== THEM2 (THEM2 protein) in Bos taurus [A6QQ83] ==

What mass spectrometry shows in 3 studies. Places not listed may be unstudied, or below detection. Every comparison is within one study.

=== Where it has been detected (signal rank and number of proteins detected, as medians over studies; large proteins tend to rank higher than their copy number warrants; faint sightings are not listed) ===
- testis	rank 2100 of 4400 (1 study)
- anterior pituitary	rank 2000 of 3800 (1 study)
- submandibular gland	rank 2000 of 3100 (1 study)